# Proteins of the sub-aleurone layer in developing wheat grain at 15 days after anthesis (1 to 236 of 708)

The sub-aleurone is the few cell layers of starchy endosperm just beneath the aleurone, and it is known to be especially rich in storage protein. It was laser-microdissected from cryosections of the central region of Yangmai 16 bread wheat grains grown under controlled conditions and harvested 15 days after flowering, during early grain filling.

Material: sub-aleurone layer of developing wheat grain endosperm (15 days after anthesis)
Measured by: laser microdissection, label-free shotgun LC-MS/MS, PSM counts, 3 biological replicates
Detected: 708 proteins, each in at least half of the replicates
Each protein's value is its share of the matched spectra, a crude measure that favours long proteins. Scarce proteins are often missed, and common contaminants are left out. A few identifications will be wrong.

A0A1D5XXC9 (Beta-amylase): 22000 ppm; A0A1D5YFA7 (Beta-amylase): 19000 ppm; A0A1D5XGF4 (Beta-amylase): 18000 ppm; A0A1D6BV13 (Glucose-1-phosphate adenylyltransferase): 15000 ppm; A0A1D6BEU5 (Endoglucanase): 15000 ppm; Q0Q5D9 (Globulin 1): 15000 ppm; A0A1D5S923 (Uncharacterized protein): 15000 ppm; A0A1D6ADY9 (Endoglucanase): 14000 ppm; A0A1D6AW44 (Uncharacterized protein): 11000 ppm; A0A1D5Y5E1 (Uncharacterized protein): 10000 ppm; A0A1D5VZ33 (ATP synthase subunit beta): 8000 ppm; A0A1D6S8R7 (Uncharacterized protein): 7200 ppm; A0A1D5RX09 (Pyruvate, phosphate dikinase): 7000 ppm; A0A1D5SCN8 (Uncharacterized protein): 6900 ppm; A0A1D5S0Z8 (Uncharacterized protein): 5900 ppm; wSSII-D (Starch synthase, chloroplastic/amyloplastic): 5900 ppm; A0A1D6BCS7 (Tubulin beta chain): 5900 ppm.
W5B5R3 (Sucrose synthase): 5900 ppm; A0A1D5Y5R8 (Uncharacterized protein): 5800 ppm; A0A1D5ST38 (Malate dehydrogenase): 5600 ppm; wSs2a-3 (Starch synthase, chloroplastic/amyloplastic): 5500 ppm; A0A1D6SBY3 (Uncharacterized protein): 5500 ppm; A0A1D5YKH6 (Uncharacterized protein): 5500 ppm; A0A1D6BSJ9 (Starch synthase, chloroplastic/amyloplastic): 5300 ppm; A0A1D5X443 (Uncharacterized protein): 5300 ppm; A0A1D5Z2E0 (Uncharacterized protein): 5300 ppm; A0A1D5U769 (Sucrose synthase): 5200 ppm; A0A1D5T267 (Uncharacterized protein): 5100 ppm; A0A1D6DBP9 (Beta-amylase): 4800 ppm; A0A1D5TQ62 (Beta-amylase): 4800 ppm; A0A1D5YES7 (Uncharacterized protein): 4800 ppm; A0A1D6CIT0 (Aldose 1-epimerase): 4600 ppm; A0A1D5YCD4 (Glucose-1-phosphate adenylyltransferase): 4500 ppm; A0A1D5TUK4 (40S ribosomal protein S8): 4500 ppm.
W5CDN8 (Tubulin beta chain): 4400 ppm; A0A1D6B7P8 (Aconitate hydratase): 4200 ppm; A0A1D6BU17 (Starch synthase, chloroplastic/amyloplastic): 4200 ppm; A0A1D5SHX1 (Tubulin beta chain): 4200 ppm; A0A1D5X190 (Sucrose synthase): 4200 ppm; GbssI (Starch synthase, chloroplastic/amyloplastic): 4100 ppm; A0A1D5YGI6 (Tubulin beta chain): 3900 ppm; A0A1D5UWR7 (Sucrose synthase): 3900 ppm; A0A1D6D528 (Peroxidase): 3800 ppm; A0A1D5SJ26 (Uncharacterized protein): 3800 ppm; W5H8Z0 (Uncharacterized protein): 3800 ppm; A0A1D6CDM8 (Uncharacterized protein): 3600 ppm; A0A1D6AQV8 (Aconitate hydratase): 3500 ppm; A0A1D5Y3Q3 (Uncharacterized protein): 3400 ppm; A0A1D5Z2T7 (Uncharacterized protein): 3400 ppm; A0A1D5S2A6 (Uncharacterized protein): 3400 ppm; A0A1D5YNB1 (Uncharacterized protein): 3200 ppm.
A0A1D6DJD7 (Uncharacterized protein): 3200 ppm; A0A1D5ZB54 (Uncharacterized protein): 3200 ppm; W5GJX6 (Uncharacterized protein): 3100 ppm; atp1 (ATP synthase subunit alpha): 3100 ppm; A0A1D5RZH5 (Uncharacterized protein): 3000 ppm; A0A1D5Z7X4 (Uncharacterized protein): 2900 ppm; A0A1D5X106 (Clathrin heavy chain): 2900 ppm; A0A1D5YDP6 (Uncharacterized protein): 2800 ppm; W5DBH3 (Aspartate aminotransferase): 2800 ppm; A0A1D6AX04 (Uncharacterized protein): 2800 ppm; A0A1D5SQY9 (Tubulin alpha chain): 2700 ppm; A0A1D5YJU2 (Uncharacterized protein): 2700 ppm; A0A1D5TEB7 (Uncharacterized protein): 2700 ppm; A0A1D5Z6B4 (Uncharacterized protein): 2700 ppm; A0A1D5XZU1 (Uncharacterized protein): 2700 ppm; A0A1D6RLR1 (Uncharacterized protein): 2700 ppm; A0A1D5ZA24 (Clathrin heavy chain): 2700 ppm.
A0A1D5UII0 (Uncharacterized protein): 2700 ppm; Q9ST58 (Serpin-Z1C): 2500 ppm; A0A1D6A2L5 (Uncharacterized protein): 2500 ppm; LOC123102523 (Uncharacterized protein): 2500 ppm; A0A1D6RLC0 (Uncharacterized protein): 2500 ppm; A0A1D5ZX81 (Uncharacterized protein): 2500 ppm; A0A1D5SVW4 (Uncharacterized protein): 2500 ppm; A0A1D5XXA6 (40S ribosomal protein S3a): 2500 ppm; A0A1D5YZJ3 (Alpha-1,4 glucan phosphorylase): 2400 ppm; LOC542817 (Uncharacterized protein): 2400 ppm; A0A1D5ZUW4 (Uncharacterized protein): 2400 ppm; A0A1D5UHV2 (Uncharacterized protein): 2400 ppm; A0A1D5U5L3 (Uncharacterized protein): 2400 ppm; A0A1D5ZBL7 (Uncharacterized protein): 2300 ppm; A0A1D6SEM6 (Uncharacterized protein): 2300 ppm; A0A1D5Z1R6 (Uncharacterized protein): 2300 ppm; A0A1D5U1Y0 (Uncharacterized protein): 2300 ppm.
A0A1D5U0Y3 (Uncharacterized protein): 2200 ppm; A0A1D6SBP4 (Catalase): 2200 ppm; A0A1D6ANG2 (Uncharacterized protein): 2200 ppm; A0A1D5UG31 (Uncharacterized protein): 2200 ppm; A0A1D5TFM2 (Uncharacterized protein): 2200 ppm; P17314 (Alpha-amylase/trypsin inhibitor CM3): 2100 ppm; A0A1D6RW63 (Coatomer subunit gamma): 2100 ppm; A0A1D5WZ64 (Uncharacterized protein): 2100 ppm; A0A1D6S5J5 (Uncharacterized protein): 2100 ppm; A0A1D6ATH8 (Glyceraldehyde-3-phosphate dehydrogenase): 2100 ppm; A0A1D5YN62 (Uncharacterized protein): 2100 ppm; A0A1D5Z8I6 (Histone H4): 2100 ppm; W5ANJ9 (Uncharacterized protein): 2100 ppm; A0A1D6BBG6 (Uncharacterized protein): 2000 ppm; W5GXB0 (Uncharacterized protein): 2000 ppm; A0A1D5XLU8 (Uncharacterized protein): 2000 ppm; A0A1D5RYQ8 (Uncharacterized protein): 2000 ppm.
A0A1D6AYF2 (Uncharacterized protein): 2000 ppm; A0A1D5VD11 (Fructose-bisphosphate aldolase): 2000 ppm; A0A1D6RV38 (Uncharacterized protein): 2000 ppm; A0A1D6RWC6 (Uncharacterized protein): 1900 ppm; A0A1D6SC42 (Uncharacterized protein): 1800 ppm; A0A1D5Y3B8 (Uncharacterized protein): 1800 ppm; A0A1D6CVU9 (Annexin): 1800 ppm; A0A1D6BX26 (Uncharacterized protein): 1800 ppm; A0A1D6AG05 (Uncharacterized protein): 1800 ppm; A0A1D5W202 (Uncharacterized protein): 1800 ppm; A0A1D6CFI9 (Uncharacterized protein): 1800 ppm; A0A1D6BAM8 (Uncharacterized protein): 1800 ppm; A0A1D6DBJ8 (Uncharacterized protein): 1800 ppm; A0A1D6AZY8 (Uncharacterized protein): 1800 ppm; W5HJY2 (Annexin): 1800 ppm; A0A1D6DLJ3 (Uncharacterized protein): 1800 ppm; A0A1D5Z516 (Uncharacterized protein): 1700 ppm.
A0A1D5YI64 (Uncharacterized protein): 1700 ppm; A0A1D5YE08 (Alpha-1,4 glucan phosphorylase): 1700 ppm; A0A1D5ZSR8 (Uncharacterized protein): 1700 ppm; A0A1D5SAE3 (60S ribosomal protein L18a): 1700 ppm; A0A1D5V0G3 (Uncharacterized protein): 1700 ppm; A0A1D6RYE2 (Uncharacterized protein): 1700 ppm; A0A1D6RKM3 (Uncharacterized protein): 1700 ppm; W5G3P9 (Uncharacterized protein): 1700 ppm; A0A1D6S4M4 (Uncharacterized protein): 1700 ppm; A0A1D6AAA6 (Uncharacterized protein): 1700 ppm; A0A1D6ASU8 (Transmembrane 9 superfamily member): 1700 ppm; Q9ST57 (Serpin-Z2A): 1700 ppm; W5HZW2 (Dolichyl-diphosphooligosaccharide--protein glycosyltransferase 48 kDa subunit): 1700 ppm; A0A1D6RLW2 (Uncharacterized protein): 1700 ppm; A0A1D6CF61 (Polyadenylate-binding protein): 1700 ppm; A0A1D5ZRZ2 (Pyruvate kinase): 1600 ppm; A0A1D5XW66 (Uncharacterized protein): 1600 ppm.
A0A1D6RHP8 (Uncharacterized protein): 1500 ppm; A0A1D6BYA9 (Uncharacterized protein): 1500 ppm; A0A1D6C4E9 (Uncharacterized protein): 1500 ppm; A0A1D6SBX1 (Uncharacterized protein): 1500 ppm; A0A1D5V1B3 (Uncharacterized protein): 1500 ppm; A0A1D6D5C0 (Uncharacterized protein): 1500 ppm; A0A1D6RRQ2 (Uncharacterized protein): 1500 ppm; A0A1D6A2S6 (Malate dehydrogenase): 1500 ppm; A0A1D6AHC7 (Uncharacterized protein): 1500 ppm; A0A1D6D8Y8 (Uncharacterized protein): 1500 ppm; A0A1D5UBB0 (Uncharacterized protein): 1500 ppm; A0A1D5W7J4 (Uncharacterized protein): 1500 ppm; A0A1D6CZ63 (Uncharacterized protein): 1400 ppm; A0A1D5Z614 (Tubulin alpha chain): 1400 ppm; A0A1D6BUT5 (Uncharacterized protein): 1400 ppm; LOC123189158 (30S ribosomal protein S11, chloroplastic): 1400 ppm; A0A1D5TSK6 (Uncharacterized protein): 1400 ppm.
A0A1D6CGC2 (Uncharacterized protein): 1400 ppm; A0A1D6CXJ6 (Uncharacterized protein): 1400 ppm; A0A1D5V067 (Uncharacterized protein): 1400 ppm; A0A1D6BBP7 (Aminopeptidase): 1400 ppm; A0A1D6BSA1 (Uncharacterized protein): 1400 ppm; TRAES_3BF023000050CFD_c1 (Aspartate aminotransferase): 1400 ppm; A0A1D5WIS5 (Fructose-bisphosphate aldolase): 1400 ppm; A0A1D6BRN0 (Glyceraldehyde-3-phosphate dehydrogenase): 1400 ppm; A0A1D6BAG6 (Uncharacterized protein): 1400 ppm; A0A1D6B662 (Uncharacterized protein): 1400 ppm; A0A1D5XQA7 (Uncharacterized protein): 1400 ppm; PFP-ALPHA (Pyrophosphate--fructose 6-phosphate 1-phosphotransferase subunit alpha): 1400 ppm; A0A1D5XWT8 (Uncharacterized protein): 1400 ppm; A0A1D6BER9 (Uncharacterized protein): 1400 ppm; W5FBQ2 (Uncharacterized protein): 1400 ppm; A0A1D5T660 (Uncharacterized protein): 1400 ppm; TaALAD1a (Delta-aminolevulinic acid dehydratase): 1400 ppm.
LOC123051342 (2-oxoglutarate dehydrogenase, mitochondrial): 1400 ppm; A0A1D6CDM3 (Sucrose synthase): 1400 ppm; A0A1D6AW49 (Uncharacterized protein): 1300 ppm; A0A1D6DLV1 (Uncharacterized protein): 1300 ppm; A0A1D5VLH6 (Uncharacterized protein): 1300 ppm; A0A1D5VWI3 (Uncharacterized protein): 1300 ppm; A0A1D6RVM7 (Uncharacterized protein): 1300 ppm; A0A1D6CK38 (Uncharacterized protein): 1300 ppm; A0A1D6BHS4 (Uncharacterized protein): 1300 ppm; A0A1D5TXE4 (Uncharacterized protein): 1300 ppm; A0A1D6AR47 (Uncharacterized protein): 1300 ppm; W5ATQ6 (Uncharacterized protein): 1300 ppm; A0A1D5VE64 (Uncharacterized protein): 1300 ppm; A0A1D6CL77 (Uncharacterized protein): 1300 ppm; A0A1D5WJF1 (Uncharacterized protein): 1300 ppm; LOC123053567 (Uncharacterized protein): 1300 ppm; A0A1D6BLY6 (Uncharacterized protein): 1300 ppm.
TRAES_3BF155200010CFD_c1 (Obg-like ATPase 1): 1300 ppm; A0A1D6RW51 (Uncharacterized protein): 1300 ppm; A0A1D5YIR0 (Uncharacterized protein): 1300 ppm; A0A1D5WIA8 (Uncharacterized protein): 1300 ppm; A0A1D5YGL3 (40S ribosomal protein S26): 1300 ppm; A0A1D5UQT5 (Uncharacterized protein): 1300 ppm; A0A1D5ZZ08 (Uncharacterized protein): 1300 ppm; A0A1D5X2X8 (Uncharacterized protein): 1300 ppm; A0A1D5RZB4 (Uncharacterized protein): 1300 ppm; A0A1D6D5L5 (Aldose 1-epimerase): 1300 ppm; LOC123096950 (Uncharacterized protein): 1300 ppm; A0A1D6AGT9 (Phosphoglycerate kinase): 1300 ppm; lmw-gs (LMW-glutenin P3-6): 1300 ppm; A0A1D6S669 (Uncharacterized protein): 1300 ppm; A0A1D5Z3J4 (Uncharacterized protein): 1300 ppm; A0A1D5ZGS1 (Malate dehydrogenase): 1300 ppm; A0A1D6BVV8 (Polyadenylate-binding protein): 1300 ppm.
A0A1D6S1J5 (Uncharacterized protein): 1100 ppm; A0A1D6B2C5 (Uncharacterized protein): 1100 ppm; A0A1D6CKM2 (Uncharacterized protein): 1100 ppm; A0A1D6B318 (Annexin): 1100 ppm; A0A1D5YNT2 (Uncharacterized protein): 1100 ppm; nad9 (30 kDa subunit of complex I NADH dehydrogenase): 1100 ppm; LOC123149342 (Glutaredoxin domain-containing protein): 1100 ppm; A0A1D5VEP3 (Uncharacterized protein): 1100 ppm; A0A1D5Z8U2 (Uncharacterized protein): 1100 ppm; A0A1D5XSR5 (Uncharacterized protein): 1100 ppm; LOC123057740 (Actin): 1100 ppm; A0A1D6RRI2 (Uncharacterized protein): 1100 ppm; A0A1D6BRW0 (Uncharacterized protein): 1100 ppm; A0A1D6CXE3 (Uncharacterized protein): 1100 ppm; A0A1D6AAJ1 (Uncharacterized protein): 1100 ppm; A0A1D6S217 (Uncharacterized protein): 1100 ppm; W4ZLK0 (Uncharacterized protein): 1100 ppm.
A0A1D5RQE5 (Uncharacterized protein): 1100 ppm; UBA1 (Ubiquitin-activating enzyme E1 1): 1100 ppm; LOC123189447 (14-3-3 domain-containing protein): 1100 ppm; A0A1D6ABB9 (Uncharacterized protein): 1100 ppm; A0A1D5WAT5 (Uncharacterized protein): 1100 ppm; A0A1D5WQ92 (Uncharacterized protein): 1100 ppm; A0A1D5UC08 (Uncharacterized protein): 1100 ppm; LOC123181307 (Actin): 1100 ppm; A0A1D5WLK3 (Uncharacterized protein): 1100 ppm; A0A1D6D1G4 (Uncharacterized protein): 1100 ppm; A0A1D5RV75 (Uncharacterized protein): 1100 ppm; A0A1D5ZXR9 (Uridine kinase): 1100 ppm; A0A1D5Y3I8 (Uncharacterized protein): 1100 ppm; A0A1D5WML9 (Uncharacterized protein): 1100 ppm; A0A1D5TRU3 (Uncharacterized protein): 1100 ppm.

Beta-amylases, ADP-glucose pyrophosphorylase, endoglucanases and globulin 1 lead the list. Granule-bound and soluble starch synthases and several sucrose synthase isoforms follow, in line with active conversion of incoming sucrose to starch. Many of the most abundant entries are annotated only as uncharacterized proteins.